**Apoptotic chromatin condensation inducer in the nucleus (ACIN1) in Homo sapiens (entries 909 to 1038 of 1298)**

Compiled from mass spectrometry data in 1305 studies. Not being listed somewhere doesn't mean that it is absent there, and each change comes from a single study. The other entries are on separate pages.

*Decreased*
  palbociclib (7 days) vs DMSO, serum-free medium for the last 24 h [human MDA-MB-231 breast cancer cells]: 1.6x (n=3)
  palbociclib (7 days) vs DMSO [serum-free culture medium of human MDA-MB-231 breast cancer cells]: 1.5x (n=3)
  formalin-fixed paraffin-embedded vs fresh frozen preservation [WHO grade I meningioma tumour tissue from patients]: 3.7x (n=8)
  M2c (M-CSF, then IL-10) vs M1 (GM-CSF, then LPS and IFN-γ) [primary human monocyte-derived macrophages differentiated in vitro from blood CD14+ monocytes]: 2.3x (n=4)
  ONECUT2 induction with doxycycline vs uninduced [human NCI-H510 small cell lung cancer cells with doxycycline-inducible ONECUT2]: 1.7x (n=4)
  wheldone (1 µM, 24 h) vs DMSO [human OV231 ovarian cancer cells]: 1.5x (n=3)
  PC3 prostate cancer cells vs benign RWPE-1 cells, both in MEM [human PC3 prostate cancer cells vs human RWPE-1 benign prostate epithelial cells]: 2.6x (n=3)
  day 8 vs day 0 of neuronal induction, 2D culture [human ReNcell neural stem cells differentiated into neurons]: 1.4x (n=2)
  day 18 vs day 0 of neuronal induction, 2D culture [human ReNcell neural stem cells differentiated into neurons]: 1.8x (n=2)
  day 3 vs day 0 of neuronal induction, 3D culture [human ReNcell neural stem cells differentiated into neurons]: 1.3x (n=2)
  day 8 vs day 0 of neuronal induction, 3D culture [human ReNcell neural stem cells differentiated into neurons]: 1.5x (n=2)
  day 18 vs day 0 of neuronal induction, 3D culture [human ReNcell neural stem cells differentiated into neurons]: 2x (n=2)
  10 µM TBBPA vs DMSO (4 days) [in vitro differentiated human SGBS adipocytes]: 1.8x (n=4)
  periprosthetic joint infection vs non-infectious arthroplasty failure [sonicate fluid from arthroplasty components removed at revision surgery from people]: 2x (n=24)
  MZ1-resistant vs parental [human SUM159 breast cancer cells]: 1.6x (n=4)
  aging vs control [human WI-38 fibroblast cells]: 2.1x

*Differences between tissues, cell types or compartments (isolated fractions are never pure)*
  embryonal carcinoma cells vs foreskin fibroblasts [Homo sapiens]: 3.6x higher (n=3)
  primary adipocytes vs stromal vascular fraction [Homo sapiens]: 4x lower (n=7)
  anion exchange late peak vs early peak [guanidine-HCl extracts of thoracic aortic aneurysm tissue from patients]: 21x lower (n=3)
  blood outgrowth endothelial cells vs umbilical vein endothelial cells, both untreated [Homo sapiens]: 1.6x lower (n=3)
  nucleus vs cytosol, resting cells [Homo sapiens CD4+ T cells]: 4.9x higher (n=3)
  nucleus vs cytoplasm in mock-infected cells [Homo sapiens cultured cells]: 58x higher (n=4)
  cultured fibroblasts vs cultured keratinocytes [Homo sapiens]: 3.5x lower (n=5)
  embryonic stem cells vs foreskin fibroblasts [Homo sapiens]: 4.8x higher (n=3)
  foreskin fibroblasts vs H9 embryonic stem cells [Homo sapiens]: 1.7x lower (n=3)
  foreskin fibroblasts vs HS980 embryonic stem cells [Homo sapiens]: 1.7x lower (n=3)
  nuclear vs cytoplasmic fraction, mock-infected [Homo sapiens foreskin fibroblasts]: 35x higher (n=3)
  nuclear fraction vs cytoplasmic fraction [Homo sapiens HEK293F cells]: 67x higher (n=4)
  HUVECs vs iPSCs [Homo sapiens]: 3.5x lower (n=3)
  neurites vs somata, wild-type ZNF804A [Homo sapiens iPSC-derived cortical neurons]: 2.7x lower (n=5)
  CD44-negative GLAST-negative oligodendrocyte-like cells vs CD44-positive GLAST-positive astrocyte-like cells [sorted cells of the IDH1-mutant astrocytoma-derived line LGG275 after growth factor withdrawal]: 1.6x higher (n=3)
  MoVes vs small EVs [extracellular vesicles from human MDA-MB-231 breast cancer cells]: 2.7x lower (n=3)
  nucleus vs whole cell input [human neural stem cells]: 9.9x higher (n=4)
  nucleus vs cytosol [human neural stem cells]: 12x higher (n=4)
  stroma vs tumor epithelium [Homo sapiens]: 3.8x lower (n=15)
  SCC-25 cells vs HSC-6 cells [Homo sapiens]: 1.5x lower (n=3)
  small extracellular vesicles vs cell lysate [human SW480 colorectal cancer cells]: quantified only in SW480 lysate (n=3)
  small membrane-bound remnants vs cell lysate [human SW480 colorectal cancer cells]: quantified only in SW480 lysate (n=3)
  small membrane-bound remnants vs cell lysate [human SW620 colorectal cancer cells]: quantified only in SW620 lysate (n=3)
  extruded nanovesicles vs whole cell lysate [Homo sapiens trophectoderm stem cells]: 2.4x lower (n=5)
  whole adipose tissue vs stromal vascular fraction [Homo sapiens]: 1.5x lower (n=7)

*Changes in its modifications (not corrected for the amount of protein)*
  K359 acetylation (Q9UKV3): MS-275 (3 µM, 24 h) vs untreated [human HAP1 cells]: 1.5x lower (n=3)
  K506 acetylation (Q9UKV3): MS-275 (3 µM, 24 h) vs untreated [human HAP1 cells]: 1.5x lower (n=3)
  K913 acetylation (Q9UKV3): HDAC3 knockout with catalytically inactive HDAC3 vs wild type [human HAP1 cells]: 1.4x higher (n=3)
  S1004 phosphorylation (Q9UKV3): CT45 siRNA vs control siRNA, untreated [human 59M ovarian cancer cells]: 1.6x lower (n=4)
  S1004 phosphorylation (Q9UKV3): cisplatin for 24 h vs untreated, V5-CT45 cells [human OVCAR5 ovarian cancer cells]: 1.7x lower (n=4)
  S1004 phosphorylation (Q9UKV3): okadaic acid vs untreated [human retinal pigment epithelial cells]: 1.3x lower (n=3)
  S1004 phosphorylation (Q9UKV3): differentiated adipocytes (solvent) vs preadipocytes [differentiated human SGBS adipocytes at day 12 vs human SGBS preadipocytes]: 45x lower (n=4)
  S1104 phosphorylation (Q9UKV3): HBSS starvation (1 h) vs fed DMEM [human A549 cells]: 2.3x lower (n=6)
  S1104 phosphorylation (Q9UKV3): Salmonella infection for 2 h vs 30 min [human HCT116 cells]: 2.2x lower (n=3)
  S1161 phosphorylation (Q9UKV3): 30 min anti-IgM stimulation vs unstimulated, both with DMSO solvent [human BL-2 Burkitt lymphoma cells]: 2x higher (n=2)
  S1161 phosphorylation (Q9UKV3): MRTX1257 (24 h) vs DMSO [human NCI-H358 lung cancer cells]: 2.1x lower (n=4)
  S1161 phosphorylation (Q9UKV3): FGF4 (1 h) vs untreated [human MCF-7 breast cancer cells]: 3.4x higher (n=3)
  S1161 phosphorylation (Q9UKV3): MRTX1257 (24 h) vs DMSO [human MIA PaCa-2 pancreatic cancer cells]: 1.4x lower (n=4)
  S1161 phosphorylation (Q9UKV3): vvDD-IL2 vaccinia virus infection vs mock [human PANC-1 pancreatic carcinoma cells]: 1.6x higher (n=4)
  S125 phosphorylation (Q9UKV3): 10% serum (10 min) vs untreated [human HaCaT cells]: 17x higher (n=4)
  S125 phosphorylation (Q9UKV3): 10% serum (10 min) vs untreated [human ML-1 cells]: 3.2x higher (n=4)
  S132 phosphorylation (Q9UKV3): 10% serum (10 min) vs untreated [human BT-474 cells]: 1.9x higher (n=4)
  S132 phosphorylation (Q9UKV3): 10% serum (10 min) vs untreated [human HaCaT cells]: 3.9x higher (n=4)
  S132 phosphorylation (Q9UKV3): 10% serum (10 min) vs untreated [human MIA PaCa-2 cells]: 2.5x higher (n=4)
  S132 phosphorylation (Q9UKV3): 10% serum (10 min) vs untreated [human ML-1 cells]: 3.8x higher (n=4)
  S1327 and/or S1331 phosphorylation (Q9UKV3): LB-100 (4 µM, 12 h) vs untreated [human SW-480 colorectal adenocarcinoma cells]: 1.5x lower (n=4)
  S1329 phosphorylation (Q9UKV3): SCF (30 min) vs untreated [human skin-derived mast cells cultured from skin]: quantified only in SCF 30 min (n=3)
  S1329 phosphorylation (Q9UKV3): SCF (30 min) vs untreated [human skin-derived mast cells cultured from foreskin tissue]: quantified only in SCF 30 min (n=3)
  S1329 and/or T1332 phosphorylation (Q9UKV3): activation for 18 h vs unstimulated [human Jurkat T cells]: 2.1x lower (n=3)
  S1331 phosphorylation (Q9UKV3): 1 day vs 0 min of differentiation [human pluripotent stem cells differentiating into cerebral organoids]: 1.6x lower (n=4)
  S1331 phosphorylation (Q9UKV3): 8 days vs 0 min of differentiation [human pluripotent stem cells differentiating into cerebral organoids]: 1.5x lower (n=4)
  S206 phosphorylation (Q9UKV3): 30 min anti-IgM stimulation vs unstimulated, both with DMSO solvent [human BL-2 Burkitt lymphoma cells]: 1.5x higher (n=2)
  S206 phosphorylation (Q9UKV3): 4 days vs 0 min of differentiation [human pluripotent stem cells differentiating into cerebral organoids]: 1.7x higher (n=4)
  S206 phosphorylation (Q9UKV3): 8 days vs 0 min of differentiation [human pluripotent stem cells differentiating into cerebral organoids]: 1.7x higher (n=4)
  S208 phosphorylation (Q9UKV3): 30 min anti-IgM stimulation vs unstimulated, both with DMSO solvent [human BL-2 Burkitt lymphoma cells]: 1.5x higher (n=2)
  S208 phosphorylation (Q9UKV3): monkeypox virus infection (24 h) vs mock [human foreskin fibroblast HFF-1 cells]: 2.1x higher (n=5)
  S208 phosphorylation (Q9UKV3): cisplatin for 24 h vs untreated, V5 control cells [human OVCAR5 ovarian cancer cells]: 1.7x lower (n=4)
  S208 phosphorylation (Q9UKV3): cisplatin for 24 h vs untreated, V5-CT45 cells [human OVCAR5 ovarian cancer cells]: 2.2x lower (n=4)
  S208 phosphorylation (Q9UKV3): vvDD-IL2 vaccinia virus infection vs mock [human PANC-1 pancreatic carcinoma cells]: 1.5x higher (n=4)
  S208 phosphorylation (Q9UKV3): SCF (8 min) vs untreated [human skin-derived mast cells cultured from skin]: 5.1x higher (n=3)
  S208 phosphorylation (Q9UKV3): SCF (30 min) vs untreated [human skin-derived mast cells cultured from skin]: 3.8x higher (n=3)
  S208 phosphorylation (Q9UKV3): SCF (8 min) vs untreated [human skin-derived mast cells cultured from foreskin tissue]: 5.1x higher (n=3)
  S208 phosphorylation (Q9UKV3): SCF (30 min) vs untreated [human skin-derived mast cells cultured from foreskin tissue]: 3.8x higher (n=3)
  S208 phosphorylation (Q9UKV3): 4 days vs 0 min of differentiation [human pluripotent stem cells differentiating into cerebral organoids]: 2x higher (n=4)
  S210 phosphorylation (Q9UKV3): CT45 siRNA vs control siRNA, untreated [human 59M ovarian cancer cells]: 1.8x higher (n=4)
  S210 phosphorylation (Q9UKV3): vvDD-IL2 vaccinia virus infection vs mock [human PANC-1 pancreatic carcinoma cells]: 1.4x higher (n=4)
  S210 phosphorylation (Q9UKV3): okadaic acid vs untreated [human retinal pigment epithelial cells]: 3.3x higher (n=3)
  S210 phosphorylation (Q9UKV3): LB-100 (4 µM, 12 h) vs untreated [human SW-480 colorectal adenocarcinoma cells]: 1.6x lower (n=4)
  S210 and/or S216 phosphorylation (Q9UKV3): ETC-159 (56 h) vs vehicle [orthotopic xenograft tumours of human HPAF-II pancreatic cancer cells in NSG mice]: 2.4x higher (n=5)
  S216 phosphorylation (Q9UKV3): CRP-XL (10 µg/ml, 5 min) vs resting [washed blood platelets from healthy adult volunteers]: 1.5x lower (n=5)
  S216 phosphorylation (Q9UKV3): 10% serum (10 min) vs untreated [human BT-474 cells]: 24x higher (n=4)
  S216 phosphorylation (Q9UKV3): 10% serum (10 min) vs untreated [human DLD-1 cells]: 16x higher (n=4)
  S216 phosphorylation (Q9UKV3): okadaic acid vs untreated [human retinal pigment epithelial cells]: 1.6x higher (n=3)
  S240 phosphorylation (Q9UKV3): CT45 siRNA vs control siRNA, untreated [human 59M ovarian cancer cells]: 2.2x higher (n=4)
  S240 phosphorylation (Q9UKV3): HBSS starvation (1 h) vs fed DMEM [human A549 cells]: 2.2x lower (n=6)
  S240 phosphorylation (Q9UKV3): SARS-CoV-2 infection (24 h) vs mock [human A549-ACE2 cells]: 1.9x higher (n=3)
  S240 phosphorylation (Q9UKV3): 30 min anti-IgM stimulation vs unstimulated, both with DMSO solvent [human BL-2 Burkitt lymphoma cells]: 1.5x higher (n=2)
  S240 phosphorylation (Q9UKV3): rapamycin vs DMSO, both with anti-IgM [human BL-2 Burkitt lymphoma cells]: 2.5x lower (n=2)
  S240 phosphorylation (Q9UKV3): CRP-XL (10 µg/ml, 5 min) vs resting [washed blood platelets from healthy adult volunteers]: 2.4x higher (n=5)
  S240 phosphorylation (Q9UKV3): Prostetin (250 nM, 1 h) vs DMSO, both stimulated with bFGF [human D425 medulloblastoma cells]: 1.4x higher (n=3)
  S240 phosphorylation (Q9UKV3): MRTX1257 (24 h) vs DMSO [human NCI-H358 lung cancer cells]: 2x lower (n=4)
  S240 phosphorylation (Q9UKV3): Salmonella infection (2 h) vs uninfected [human HCT116 cells]: 1.8x lower (n=3)
  S240 phosphorylation (Q9UKV3): Salmonella infection for 2 h vs 30 min [human HCT116 cells]: 1.8x lower (n=3)
  S240 phosphorylation (Q9UKV3): monkeypox virus infection (12 h) vs mock [human foreskin fibroblast HFF-1 cells]: 1.9x higher (n=5)
  S240 phosphorylation (Q9UKV3): monkeypox virus infection (24 h) vs mock [human foreskin fibroblast HFF-1 cells]: 3x higher (n=5)
  S240 phosphorylation (Q9UKV3): activation for 6 h vs unstimulated [human Jurkat T cells]: 2x higher (n=3)
  S240 phosphorylation (Q9UKV3): cisplatin for 24 h vs untreated, V5 control cells [human OVCAR5 ovarian cancer cells]: 2.5x higher (n=4)
  S240 phosphorylation (Q9UKV3): vvDD-IL2 vaccinia virus infection vs mock [human PANC-1 pancreatic carcinoma cells]: 1.9x higher (n=4)
  S240 phosphorylation (Q9UKV3): USP7 inhibitor (2 h) vs untreated [human retinal pigment epithelial cells]: 1.9x lower (n=3)
  S240 phosphorylation (Q9UKV3): USP7 inhibitor (4 h) vs untreated [human retinal pigment epithelial cells]: 1.9x lower (n=2)
  S240 phosphorylation (Q9UKV3): okadaic acid vs untreated [human retinal pigment epithelial cells]: 1.5x higher (n=3)
  S240 phosphorylation (Q9UKV3): DYRK1B-SFB overexpression (doxycycline, 36 h) vs DYRK1B control line [human RPE1 epithelial cells]: 1.4x lower (n=2)
  S240 phosphorylation (Q9UKV3): SCF (8 min) vs untreated [human skin-derived mast cells cultured from skin]: quantified only in SCF 8 min (n=3)
  S240 phosphorylation (Q9UKV3): SCF (30 min) vs untreated [human skin-derived mast cells cultured from skin]: quantified only in SCF 30 min (n=3)
  S240 phosphorylation (Q9UKV3): SCF (8 min) vs untreated [human skin-derived mast cells cultured from foreskin tissue]: quantified only in SCF 8 min (n=3)
  S240 phosphorylation (Q9UKV3): SCF (30 min) vs untreated [human skin-derived mast cells cultured from foreskin tissue]: quantified only in SCF 30 min (n=3)
  S240 phosphorylation (Q9UKV3): LB-100 (4 µM, 12 h) vs untreated [human SW-480 colorectal adenocarcinoma cells]: 2.4x higher (n=4)
  S240 phosphorylation (Q9UKV3): lipid-tethered Siglec-9 glycopolypeptide vs vehicle, both with LPS for 5 min [CMAS knockout THP-1 macrophages stimulated with LPS]: 1.6x higher (n=3)
  S240 and/or S243 phosphorylation (Q9UKV3): lapatinib (24 h) vs DMSO [human OE19 oesophageal adenocarcinoma cells]: 3.7x lower (n=3)
  S243 phosphorylation (Q9UKV3): CT45 siRNA vs control siRNA, untreated [human 59M ovarian cancer cells]: 1.7x higher (n=4)
  S243 phosphorylation (Q9UKV3): SARS-CoV-2 infection (24 h) vs mock [human A549-ACE2 cells]: 2.3x higher (n=3)
  S243 phosphorylation (Q9UKV3): rapamycin vs DMSO, both with anti-IgM [human BL-2 Burkitt lymphoma cells]: 1.9x lower (n=2)
  S243 phosphorylation (Q9UKV3): MRTX1257 (24 h) vs DMSO [human NCI-H358 lung cancer cells]: 2x lower (n=4)
  S243 phosphorylation (Q9UKV3): monkeypox virus infection (12 h) vs mock [human foreskin fibroblast HFF-1 cells]: 1.5x higher (n=5)
  S243 phosphorylation (Q9UKV3): monkeypox virus infection (24 h) vs mock [human foreskin fibroblast HFF-1 cells]: 2.3x higher (n=5)
  S243 phosphorylation (Q9UKV3): doxycycline-induced KRAS G12D vs vehicle [human iPSC-derived alveolar epithelial type 2 cells carrying doxycycline-inducible KRAS G12D]: 1.3x higher (n=4)
  S243 phosphorylation (Q9UKV3): activation for 6 h vs unstimulated [human Jurkat T cells]: 2.2x higher (n=3)
  S243 phosphorylation (Q9UKV3): MRTX1257 (24 h) vs DMSO [human MIA PaCa-2 pancreatic cancer cells]: 1.7x higher (n=4)
  S243 phosphorylation (Q9UKV3): vvDD-IL2 vaccinia virus infection vs mock [human PANC-1 pancreatic carcinoma cells]: 1.6x higher (n=4)
  S243 phosphorylation (Q9UKV3): USP7 inhibitor (2 h) vs untreated [human retinal pigment epithelial cells]: 1.4x lower (n=3)
  S243 phosphorylation (Q9UKV3): USP7 inhibitor (4 h) vs untreated [human retinal pigment epithelial cells]: 1.4x lower (n=2)
  S243 phosphorylation (Q9UKV3): okadaic acid vs untreated [human retinal pigment epithelial cells]: 1.5x higher (n=3)
  S243 phosphorylation (Q9UKV3): DYRK1B-SFB overexpression (doxycycline, 36 h) vs DYRK1B control line [human RPE1 epithelial cells]: 1.7x lower (n=2)
  S243 phosphorylation (Q9UKV3): LB-100 (4 µM, 12 h) vs untreated [human SW-480 colorectal adenocarcinoma cells]: 2.1x higher (n=4)